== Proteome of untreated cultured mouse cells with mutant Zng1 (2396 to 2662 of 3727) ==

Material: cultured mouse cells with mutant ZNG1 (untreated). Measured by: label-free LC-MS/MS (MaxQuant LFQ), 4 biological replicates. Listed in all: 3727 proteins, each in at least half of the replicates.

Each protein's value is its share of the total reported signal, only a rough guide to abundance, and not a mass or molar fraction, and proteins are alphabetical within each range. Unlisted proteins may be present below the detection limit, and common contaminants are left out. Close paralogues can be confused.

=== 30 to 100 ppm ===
symbol,description
Aagab,Alpha- and gamma-adaptin-binding protein p34
Abcf3,ATP-binding cassette sub-family F member 3
Abitram,Protein Abitram
Acadsb,"Short/branched chain specific acyl-CoA dehydrogenase, mitochondrial"
Acot1,Acyl-coenzyme A thioesterase 1
Acox1,Peroxisomal acyl-coenzyme A oxidase 1
Acsf3,"Malonate--CoA ligase ACSF3, mitochondrial"
Acsl3,Fatty acid CoA ligase Acsl3
Actr10,Actin-related protein 10
Acy1,Aminoacylase-1
Adpgk,ADP-dependent glucokinase
Afap1,Actin filament-associated protein 1
Afap1l2,Actin filament-associated protein 1-like 2
Aif1l,Allograft inflammatory factor 1-like
Ak3,"GTP:AMP phosphotransferase AK3, mitochondrial"
Aldh16a1,Aldehyde dehydrogenase family 16 member A1
Anapc7,Anaphase-promoting complex subunit 7
Ankle2,Ankyrin repeat and LEM domain-containing protein 2
Aqr,RNA helicase aquarius
Arhgef16,Rho guanine nucleotide exchange factor 16
Arih1,E3 ubiquitin-protein ligase ARIH1
Arl6ip1,ADP-ribosylation factor-like protein 6-interacting protein 1
Arpp19,cAMP-regulated phosphoprotein 19
Atxn2,Ataxin-2
Aurka,Aurora kinase A
Baz1b,Tyrosine-protein kinase BAZ1B
Bckdha,"2-oxoisovalerate dehydrogenase subunit alpha, mitochondrial"
Btaf1,B-TFIID TATA-box binding protein associated factor 1
Camk2g,Calcium/calmodulin-dependent protein kinase type II subunit gamma
Cavin1,Caveolae-associated protein 1
Cc2d1b,Coiled-coil and C2 domain-containing protein 1B
Ccdc43,Coiled-coil domain-containing protein 43
Cd151,CD151 antigen
Cdc27,Cell division cycle protein 27 homolog
Cdh1,Cadherin-1
Cdk4,Cyclin-dependent kinase 4
Cebpz,CCAAT/enhancer-binding protein zeta
Cep55,Centrosomal protein of 55 kDa
Chka,Choline kinase alpha
Chlsn,Cholesin
Chmp1a,Charged multivesicular body protein 1a
Chmp2a,Charged multivesicular body protein 2a
Chmp5,Charged multivesicular body protein 5
Cip2a,Protein CIP2A
Cks1b,Cyclin-dependent kinases regulatory subunit 1
Cobl,Protein cordon-bleu
Commd2,COMM domain-containing protein 2
Cpd,Carboxypeptidase D
Cpt2,"Carnitine O-palmitoyltransferase 2, mitochondrial"
Crybg1,Crystallin beta-gamma domain containing 1
Csnk2a2,Casein kinase II subunit alpha'
Dbr1,Lariat debranching enzyme
Dcaf7,DDB1- and CUL4-associated factor 7
Dck,Deoxycytidine kinase
Dcun1d1,DCN1-like protein 1
Dennd10,DENN domain-containing protein 10
Derl2,Derlin-2
Dhrs4,Dehydrogenase/reductase SDR family member 4
Dhx37,DEAH (Asp-Glu-Ala-His) box polypeptide 37
Diaph1,Protein diaphanous homolog 1
Dido1,Death-inducer obliterator 1
Dlg1,Disks large homolog 1
Dnaja3,"DnaJ homolog subfamily A member 3, mitochondrial"
Dnajb6,DnaJ homolog subfamily B member 6
Dpysl5,Dihydropyrimidinase-related protein 5
Drap1,Dr1-associated corepressor
Dus3l,tRNA-dihydrouridine(47) synthase [NAD(P)(+)]-like
Eci2,Enoyl-CoA delta isomerase 2
Eif2ak2,"Interferon-induced, double-stranded RNA-activated protein kinase"
Eif4a2,Eukaryotic initiation factor 4A-II
Elmo3,Engulfment and cell motility protein 3
Elp2,Elongator complex protein 2
Elp3,Elongator complex protein 3
Epb41l1,Band 4.1-like protein 1
Ergic3,Endoplasmic reticulum-Golgi intermediate compartment protein 3
Eri1,3'-5' exoribonuclease 1
Esf1,ESF1 homolog
Evpl,Envoplakin
Fam162a,Protein FAM162A
Fcho2,F-BAR domain only protein 2
Fermt2,Fermitin family homolog 2
Fhl3,Four and a half LIM domains protein 3
Frg1,Protein FRG1
Galnt3,Polypeptide N-acetylgalactosaminyltransferase 3
Gbf1,Golgi-specific brefeldin A-resistance guanine nucleotide exchange factor 1
Gcc2,GRIP and coiled-coil domain-containing protein 2
Gclc,Glutamate--cysteine ligase catalytic subunit
Gmds,"GDP-mannose 4,6 dehydratase"
Gmppa,Mannose-1-phosphate guanylyltransferase regulatory subunit alpha
Gna11,Guanine nucleotide-binding protein subunit alpha-11
Gnl1,Guanine nucleotide-binding protein-like 1
Golm1,Golgi membrane protein 1
Gpaa1,GPI-anchor transamidase component GPAA1
Gpx4,Phospholipid hydroperoxide glutathione peroxidase GPX4
Gtf2e1,General transcription factor IIE subunit 1
Gtf2e2,General transcription factor IIE subunit 2
Gys1,"Glycogen [starch] synthase, muscle"
Haus6,"HAUS augmin-like complex, subunit 6"
Hdac7,Histone deacetylase 7
Hibadh,"3-hydroxyisobutyrate dehydrogenase, mitochondrial"
Hirip3,HIRA-interacting protein 3
Hs1bp3,HCLS1-binding protein 3
Ifi30,Gamma-interferon-inducible lysosomal thiol reductase
Ifit3,Interferon-induced protein with tetratricopeptide repeats 3
Ints9,Integrator complex subunit 9
Irf2bp2,Interferon regulatory factor 2-binding protein 2
Itgb4,Integrin beta-4
Kdm3b,Lysine-specific demethylase 3B
Kif11,Kinesin-like protein KIF11
Klc2,Kinesin light chain 2
Klc3,Kinesin light chain 3
Kpna1,Importin subunit alpha-5
L1cam,Neural cell adhesion molecule L1
Lamtor2,Ragulator complex protein LAMTOR2
Lancl2,LanC-like protein 2
Larp4b,La-related protein 4B
Larp7,La-related protein 7
Lias,"Lipoyl synthase, mitochondrial"
Lin7c,Protein lin-7 homolog C
Lmf2,Lipase maturation factor 2
Ltn1,E3 ubiquitin-protein ligase listerin
Ltv1,Protein LTV1 homolog
Lxn,Latexin
Mccc2,"Methylcrotonoyl-CoA carboxylase beta chain, mitochondrial"
Mdn1,Midasin
Med1,Mediator of RNA polymerase II transcription subunit 1
Mettl16,RNA N(6)-adenosine-methyltransferase METTL16
Mfap1b/Mfap1a,Microfibrillar-associated protein 1B
Mfge8,Lactadherin
Mgme1,Mitochondrial genome maintenance exonuclease 1
Mia3,Transport and Golgi organization protein 1 homolog
Mmut,"Methylmalonyl-CoA mutase, mitochondrial"
Mnat1,CDK-activating kinase assembly factor MAT1
Mob4,MOB-like protein phocein
Morc2a,ATPase MORC2A
Morf4l1,Mortality factor 4-like protein 1
Mrpl13,Large ribosomal subunit protein uL13m
Mrpl15,Large ribosomal subunit protein uL15m
Mrpl21,Large ribosomal subunit protein bL21m
Mrpl22,Large ribosomal subunit protein uL22m
Mrpl3,Large ribosomal subunit protein uL3m
Mrpl55,Large ribosomal subunit protein mL55
Mrpl9,Large ribosomal subunit protein bL9m
Mrps10,Small ribosomal subunit protein uS10m
Mrps16,Small ribosomal subunit protein bS16m
Mrps21,Small ribosomal subunit protein bS21m
Mrps25,Small ribosomal subunit protein mS25
Mrps6,Small ribosomal subunit protein bS6m
Mtor,Serine/threonine-protein kinase mTOR
Ncbp2,Nuclear cap-binding protein subunit 2
Ncdn,Neurochondrin
Ndufb8,"NADH dehydrogenase [ubiquinone] 1 beta subcomplex subunit 8, mitochondrial"
Ndufb9,NADH dehydrogenase [ubiquinone] 1 beta subcomplex subunit 9
Nectin2,Nectin-2
Nek7,Serine/threonine-protein kinase Nek7
Nelfb,Negative elongation factor B
Neu1,Sialidase-1
Nfkb1,Nuclear factor NF-kappa-B p105 subunit
Nhlrc2,NHL repeat-containing protein 2
Nifk,MKI67 FHA domain-interacting nucleolar phosphoprotein
Nle1,Notchless protein homolog 1
Nol10,Nucleolar protein 10
Nol9,Polynucleotide 5'-hydroxyl-kinase NOL9
Nsa2,Ribosome biogenesis protein NSA2 homolog
Nup188,Nucleoporin NUP188
Nvl,Nuclear valosin-containing protein-like
Osbpl9,Oxysterol-binding protein-related protein 9
Ovca2,Esterase OVCA2
Paip1,Polyadenylate-binding protein-interacting protein 1
Parvb,Beta-parvin
Pbrm1,Protein polybromo-1
Pcid2,PCI domain-containing protein 2
Pex14,Peroxisomal membrane protein PEX14
Phf5a,PHD finger-like domain-containing protein 5A
Pigt,GPI-anchor transamidase component PIGT
Pla2g4a,Cytosolic phospholipase A2
Plod3,Multifunctional procollagen lysine hydroxylase and glycosyltransferase LH3
Polr2a,DNA-directed RNA polymerase II subunit RPB1
Ppfibp1,Liprin-beta-1
Ppie,Peptidyl-prolyl cis-trans isomerase E
Ppig,Peptidyl-prolyl cis-trans isomerase G
Ppm1b,Protein phosphatase 1B
Psmg2,Proteasome assembly chaperone 2
Pum3,Pumilio homolog 3
Q91V76,Ester hydrolase C11orf54 homolog
Qtrt1,Queuine tRNA-ribosyltransferase catalytic subunit 1
Rab34,Ras-related protein Rab-34
Rab35,Ras-related protein Rab-35
Rab3gap1,Rab3 GTPase-activating protein catalytic subunit
Rab5b,Ras-related protein Rab-5B
Rabep2,Rab GTPase-binding effector protein 2
Rabepk,Rab9 effector protein with kelch motifs
Rad21,Double-strand-break repair protein rad21 homolog
Ralb,Ras-related protein Ral-B
Ranbp9,Ran-binding protein 9
Rap1gds1,Rap1 GTPase-GDP dissociation stimulator 1
Rbm15,RNA-binding protein 15
Rbm26,RNA-binding protein 26
Rbm27,RNA-binding protein 27
Rnf40,E3 ubiquitin-protein ligase BRE1B
Rrp7a,Ribosomal RNA-processing protein 7 homolog A
Rrs1,Ribosome biogenesis regulatory protein homolog
Rsu1,Ras suppressor protein 1
Saal1,Protein SAAL1
Scaf11,SR-related CTD-associated factor 11
Scrn2,Secernin-2
Scyl2,SCY1-like protein 2
Setd3,Actin-histidine N-methyltransferase
Sf3b4,Splicing factor 3B subunit 4
Sh3glb2,Endophilin-B2
Sigmar1,Sigma non-opioid intracellular receptor 1
Sin3a,Paired amphipathic helix protein Sin3a
Slc12a2,Solute carrier family 12 member 2
Slc4a1ap,"Solute carrier family 4 (anion exchanger), member 1, adaptor protein"
Smarcb1,SWI/SNF-related matrix-associated actin-dependent regulator of chromatin subfamily B member 1
Smarcd2,SWI/SNF-related matrix-associated actin-dependent regulator of chromatin subfamily D member 2
Sms,Spermine synthase
Snx27,Sorting nexin-27
Spint2,Kunitz-type protease inhibitor 2
Sptlc1,Serine palmitoyltransferase 1
Srp19,Signal recognition particle 19 kDa protein
Srpra,Signal recognition particle receptor subunit alpha
Stat1,Signal transducer and activator of transcription 1
Stk10,Serine/threonine-protein kinase 10
Strn4,Striatin-4
Supt4h1b/Supt4h1a,Transcription elongation factor SPT4-B
Supt6h,Transcription elongation factor SPT6
Surf2,Surfeit locus protein 2
Tbc1d4,TBC1 domain family member 4
Tbcc,Tubulin-specific chaperone C
Tbce,Tubulin-specific chaperone E
Tbcel,Tubulin-specific chaperone cofactor E-like protein
Tbk1,Serine/threonine-protein kinase TBK1
Tbl3,Transducin beta-like protein 3
Thg1l,Probable tRNA(His) guanylyltransferase
Tigar,"Fructose-2,6-bisphosphatase TIGAR"
Timeless,Protein timeless homolog
Tkfc,Triokinase/FMN cyclase
Top3b,DNA topoisomerase 3-beta-1
Tor1aip2,Torsin-1A-interacting protein 2
Tram1,Translocating chain-associated membrane protein 1
Trim33,E3 ubiquitin-protein ligase TRIM33
Trmt10a,tRNA methyltransferase 10 homolog A
Trmt61a,tRNA (adenine(58)-N(1))-methyltransferase catalytic subunit TRMT61A
Ttc27,Tetratricopeptide repeat protein 27
Uba5,Ubiquitin-like modifier-activating enzyme 5
Ube2g1,Ubiquitin-conjugating enzyme E2 G1
Ube2r2,Ubiquitin-conjugating enzyme E2 R2
Ube3c,Ubiquitin-protein ligase E3C
Ubl7,Ubiquitin-like protein 7
Ufc1,Ubiquitin-fold modifier-conjugating enzyme 1
Ufsp2,Ufm1-specific protease 2
Upf2,Regulator of nonsense transcripts 2
Usp15,Ubiquitin carboxyl-terminal hydrolase 15
Vma21,Vacuolar ATPase assembly integral membrane protein Vma21
Vma22,Vacuolar ATPase assembly protein VMA22
Vps13c,Intermembrane lipid transfer protein VPS13C
Vps45,Vacuolar protein sorting-associated protein 45
Wdr36,WD repeat domain 36
Wdr82,WD repeat-containing protein 82
Wfs1,Wolframin
Xpo4,Exportin-4
Xrcc1,DNA repair protein XRCC1
Xrcc6,X-ray repair cross-complementing protein 6
Yrdc,Threonylcarbamoyl-AMP synthase
Zfpl1,Zinc finger protein-like 1
Znf593,Zinc finger protein 593